## Metabolites detected in human leukaemia, lymphoma and myeloma cell lines

Blood cancer cell lines from the Cancer Cell Line Encyclopedia, including acute and chronic leukaemias, lymphomas and multiple myelomas, were grown untreated in suspension and profiled by LC-MS. Both polar metabolites and lipids were measured.

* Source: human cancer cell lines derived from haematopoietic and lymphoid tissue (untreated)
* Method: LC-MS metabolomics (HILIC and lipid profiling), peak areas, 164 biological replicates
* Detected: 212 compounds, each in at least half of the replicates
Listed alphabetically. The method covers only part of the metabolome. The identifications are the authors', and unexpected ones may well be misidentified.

* 2'-Deoxyadenosine
* 2'-Deoxycytidine
* 2-Aminoadipic acid
* 2-Hydroxybutyric acid
* 2-Hydroxyglutaric acid
* 2-Oxoglutaric acid
* 3-Methyladipic acid or Pimelic acid
* 3-Phosphoglyceric acid
* 4-Pyridoxic acid
* 5-Hydroxyindoleacetic acid
* 6-Phosphogluconic acid
* Acetylcholine
* Acetylglycine
* Aconitic acid
* Adenine
* Adenosine
* Adipic acid
* Alanine
* Allantoin
* AMP
* Anserine
* Anthranilic acid
* Arginine
* Asparagine
* Aspartic acid
* beta-Alanine
* Betaine
* Butyrylcarnitine or Isobutyrylcarnitine
* cAMP
* CAR 12:0
* CAR 14:0
* CAR 16:0
* CAR 18:0
* CAR 18:1
* CAR 20:4
* CAR 2:0
* CAR 3:0
* CAR 3:0;DC
* CAR 6:0
* Carnitine
* Carnosine
* CE 14:0
* CE 16:0
* CE 16:1
* CE 18:0
* CE 18:1
* CE 18:2
* CE 18:3
* CE 20:3
* CE 20:4
* CE 20:5
* CE 22:6
* Choline
* Citric acid
* Citrulline
* CMP
* Creatine
* Creatinine
* Cystathionine
* Cytidine
* dCMP
* DG 34:1
* DG 34:2
* DG 36:1
* DG 36:2
* Dihydroxyacetone phosphate or Glyceraldehyde 3-phosphate
* Dimethylglycine
* Erythrose 4-phosphate
* Fumaric acid or Maleic acid or 2-Oxoisovaleric acid
* GABA
* Gamma-butyrobetaine
* Glucuronic acid
* Glutamic acid
* Glutamine
* Glutathione
* Glutathione disulfide
* Glycerol 3-phosphate
* Glycerophosphocholine
* Glycine
* GMP
* Guanosine
* Heptanoylcarnitine
* Hexose
* Hexose phosphate
* Histidine
* Homocysteine
* Hydroxyproline
* Hypoxanthine
* Inosine
* Inositol
* Isocitric acid
* Isoleucine
* Kynurenic acid
* Kynurenine
* Lactic acid
* Leucine
* LPC 14:0
* LPC 16:0
* LPC 16:1
* LPC 18:0
* LPC 18:1
* LPC 18:2
* LPC 20:3
* LPC 20:4
* LPC 22:6
* LPE 16:0
* LPE 18:0
* LPE 18:1
* LPE 20:4
* LPE 22:6
* Lysine
* Malic acid
* Malondialdehyde
* Methionine
* Methionine sulfoxide
* N-Carbamoyl-beta-alanine
* NAD+
* NADP+
* Nicotinamide
* NMMA
* Ornithine
* Oxalic acid
* Pantothenic acid
* PC 32:0
* PC 32:1
* PC 32:2
* PC 34:1
* PC 34:2
* PC 34:3
* PC 34:4
* PC 36:1
* PC 36:2
* PC 36:3
* PC 36:4
* PC 38:2
* PC 38:4
* PC 38:5
* PC 38:6
* PC 40:6
* Phenylalanine
* Phosphocreatine
* Phosphoenolpyruvic acid
* Proline
* Putrescine
* Pyroglutamic acid
* Ribose 5-phosphate or Ribulose 5-phosphate
* S-Adenosylhomocysteine
* Sarcosine
* Serine
* Serotonin
* SM 34:1;O2
* SM 34:2;O2
* SM 40:1;O2
* SM with a 14:0 acyl chain
* SM with a 18:0 acyl chain
* SM with a 18:1 acyl chain
* SM with a 18:2 acyl chain
* SM with a 22:1 acyl chain
* SM with a 24:0 acyl chain
* SM with a 24:1 acyl chain
* Sorbitol
* Succinic acid or Methylmalonic acid
* Symmetric dimethylarginine or Asymmetric dimethylarginine
* Taurine
* TG 46:0
* TG 46:1
* TG 46:2
* TG 48:0
* TG 48:1
* TG 48:2
* TG 48:3
* TG 50:0
* TG 50:1
* TG 50:2
* TG 50:3
* TG 52:1
* TG 52:2
* TG 52:3
* TG 52:4
* TG 52:5
* TG 54:1
* TG 54:2
* TG 54:3
* TG 54:4
* TG 54:5
* TG 54:6
* TG 54:7
* TG 56:2
* TG 56:3
* TG 56:4
* TG 56:5
* TG 56:6
* TG 56:7
* TG 56:8
* TG 58:6
* TG 58:7
* TG 58:8
* Thiamine
* Threonine
* Thymidine
* Thymine
* Tryptophan
* Tyrosine
* UDP-galactose or UDP-glucose
* UMP
* Uracil
* Uric acid
* Uridine
* Valerylcarnitine or Isovalerylcarnitine or 2-Methylbutyroylcarnitine
* Valine
* Xanthine
* Xanthosine

The group pools cancers of myeloid, B-cell, T-cell and plasma-cell origin, so it reflects haematopoietic lines broadly. The panel includes purine and pyrimidine intermediates, kynurenine-pathway metabolites, polyamines such as putrescine, and many lipid classes. Listing is by detection, not abundance.